# Ankrd50, Ankyrin repeat domain 50 in Mus musculus [F7BE84]

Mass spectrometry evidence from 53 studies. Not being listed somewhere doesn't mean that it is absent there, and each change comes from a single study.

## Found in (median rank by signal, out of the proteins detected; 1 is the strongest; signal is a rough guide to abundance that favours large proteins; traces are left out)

- primary myoblasts [no. 1100 of 6000 (1 study)]
- lung fibroblasts [no. 2200 of 7100 (1 study)]
- iKras PDAC cells [no. 2000 of 5100 (1 study)]
- ileum [no. 2700 of 6100 (1 study)]
- LM3 cells [no. 2700 of 5800 (1 study)]
- cortical neurons [no. 3000 of 6500 (4 studies, 2100 to 4200)]
- distal colon [no. 2900 of 6000 (1 study)]
- proximal colon [no. 2900 of 5900 (1 study)]
- cortical astrocytes [no. 3100 of 6500 (1 study)]
- bEnd.3 cells [no. 2900 of 5600 (1 study)]
- posterior presomitic mesoderm [no. 3700 of 7400 (1 study)]
- NSC-34 cells [no. 3600 of 6300 (1 study)]
- lung [no. 4600 of 9700 (1 study)]
- MH22a cells [no. 3700 of 6300 (1 study)]
- embryonic cerebral cortex [no. 3700 of 6200 (2 studies, 3400 to 3900)]
- N9 microglia [no. 3800 of 6300 (1 study)]
- mini-oocytes [no. 3800 of 6000 (1 study)]
- embryonic fibroblasts [no. 4300 of 7300 (4 studies, 3200 to 5400)]
- cerebral cortex [no. 4600 of 8600 (1 study)]
- hippocampal neurons [no. 4300 of 7300 (2 studies, 3400 to 5200)]
- pancreatic cancer cells [no. 4400 of 7100 (1 study)]
- anterior presomitic mesoderm [no. 4500 of 7500 (1 study)]
- mast cells [no. 4200 of 6600 (1 study)]
- somites [no. 4600 of 7500 (1 study)]
- hypothalamus [no. 4100 of 6000 (1 study)]
- hepatoma cells [no. 5000 of 8600 (1 study)]
- thalamus [no. 5100 of 8800 (1 study)]
- brain [no. 5500 of 9900 (1 study)]
- Th2 cells [no. 4600 of 7100 (1 study)]
- primary neurons [no. 5300 of 9200 (1 study)]
- embryonic stem cells [no. 4700 of 7200 (1 study)]
- podocytes [no. 4800 of 7400 (1 study)]
- MIN6 cells [no. 5100 of 8300 (1 study)]
- testis [no. 5500 of 9600 (2 studies, 5000 to 5900)]
- spleen [no. 5100 of 8300 (1 study)]
- glomeruli [no. 5800 of 9700 (1 study)]
- fibroblasts [no. 5300 of 7900 (1 study)]
- CD8+ T cells [no. 5300 of 7800 (2 studies, 5100 to 5500)]
- IMG microglial cells [no. 5400 of 8100 (1 study)]
- kidney glomerulus [no. 6000 of 8800 (1 study)]

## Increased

- TLR9 ligand added vs none, in Rock1 knockout B cells stimulated with anti-IgM and anti-CD40 [splenic CD23+ B cells from mice, purified and stimulated in vitro]: 1.4x (n=4)
- LPS (24 h) vs untreated, in wild type cells [immortalized adult-derived mouse microglial (IMG) cells]: 1.8x (n=3)
- wild-type Citrobacter rodentium infection vs uninfected [intestinal epithelial cells isolated from the colon of mice]: 1.4x (n=2)
- 32 °C vs 37 °C, both in 350 mOsm/l medium [quiescent primary lung fibroblasts from mice, grown to confluence in culture]: 1.6x (n=2)
- low arginine vs normal arginine medium, both with GCN2iB [mouse MBEC4 brain microvascular endothelial cells]: 1.5x (n=3)
- 4F mini-oocytes (day 21) vs in vivo fully grown oocytes [oocyte-like cells (mini-oocytes) induced in culture from mouse embryonic stem cells vs fully grown oocytes collected from ovaries of mice]: 2.5x (n=3)
- 8F mini-oocytes (day 21) vs in vivo fully grown oocytes [oocyte-like cells (mini-oocytes) induced in culture from mouse embryonic stem cells vs fully grown oocytes collected from ovaries of mice]: 2.4x (n=3)

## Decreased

- GATA-2 -77 enhancer mutant vs wild type [FACS-sorted blood progenitor cells from mice]: 1.5x (n=3)
- LPS plus dexamethasone vs LPS alone (24 h) [bone marrow-derived macrophages differentiated in vitro with M-CSF from C57BL/6J mice]: 1.6x (n=4)
- CYLD-deficient vs wild-type, day 4 of reprogramming [mouse embryonic fibroblasts and early iPSC colonies during reprogramming with Yamanaka factors]: 1.7x (n=3)
- Ndufs4 knockout vs non-targeting control [allograft tumors of mouse melanoma cells grown in C57BL/6 mice]: 1.3x (n=4)

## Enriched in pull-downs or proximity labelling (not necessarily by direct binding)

- PSD95 intrabody-TurboID vs control TurboID, wild-type mice, 6 months [biotinylated proteins captured from hippocampal CA1 pyramidal neurons of mice]: 3.1x (n=4)
- PSD95-TurboID in stratum oriens vs control TurboID [biotinylated proteins captured from hippocampal CA1 of mice]: 2.6x (n=4)

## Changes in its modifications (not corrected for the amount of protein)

- S1074 phosphorylation (F7BE84): 32 °C vs 37 °C, both in 350 mOsm/l medium [quiescent primary lung fibroblasts from mice, grown to confluence in culture]: 2.1x higher (n=2)
- S1098 phosphorylation (F7BE84): 32 °C vs 37 °C, both in 350 mOsm/l medium [quiescent primary lung fibroblasts from mice, grown to confluence in culture]: 1.7x higher (n=2)
- S1100 phosphorylation (UID81450): 1 Gy X-rays vs unirradiated, 4 h after irradiation [mouse IB10 embryonic stem cells]: 1.5x lower (n=6)
- S1101 phosphorylation (UID81451): 1 Gy X-rays vs unirradiated, 4 h after irradiation [mouse IB10 embryonic stem cells]: 1.5x lower (n=6)
- S1101 phosphorylation (F7BE84): 32 °C vs 37 °C, both in 350 mOsm/l medium [quiescent primary lung fibroblasts from mice, grown to confluence in culture]: 1.6x higher (n=2)
- S1125 phosphorylation (F7BE84): 32 °C vs 37 °C, both in 350 mOsm/l medium [quiescent primary lung fibroblasts from mice, grown to confluence in culture]: 1.4x higher (n=2)
- S1130 phosphorylation (F7BE84): HBSS starvation (1 h) vs fed DMEM, in ULK1-re-expressing cells [ULK1/ULK2 double knockout mouse embryonic fibroblasts]: 1.9x lower (n=5)
- S1130 phosphorylation (F7BE84): 32 °C vs 37 °C, both in 350 mOsm/l medium [quiescent primary lung fibroblasts from mice, grown to confluence in culture]: 1.4x higher (n=2)
- S1146 phosphorylation (F7BE84): HBSS starvation (1 h) vs fed DMEM, in ULK1-re-expressing cells [ULK1/ULK2 double knockout mouse embryonic fibroblasts]: 1.9x lower (n=5)
- S1279 phosphorylation (F7BE84): 32 °C vs 37 °C, both in 350 mOsm/l medium [quiescent primary lung fibroblasts from mice, grown to confluence in culture]: 2.2x higher (n=2)
- S177 phosphorylation (A6H6J9): insulin (100 nM, 10 min) vs no insulin, in control cells [mouse 3T3-L1 adipocytes differentiated in culture]: quantified only in control insulin (n=6)
- S205 phosphorylation (A6H6J9): dexamethasone vs untreated, both insulin-stimulated [mouse 3T3-L1 adipocytes differentiated in culture]: 3.5x lower (n=4)
- S216 phosphorylation (F7BE84): 450 mOsm/l medium vs 350 mOsm/l control, both at 37 °C [quiescent primary lung fibroblasts from mice, grown to confluence in culture]: 1.6x higher (n=2)
- T181 and/or S189 phosphorylation (A6H6J9): chronic insulin vs untreated, both insulin-stimulated [mouse 3T3-L1 adipocytes differentiated in culture]: 1.9x lower (n=4)
- T181 and/or S189 phosphorylation (A6H6J9): dexamethasone vs untreated, both insulin-stimulated [mouse 3T3-L1 adipocytes differentiated in culture]: 9.7x lower (n=4)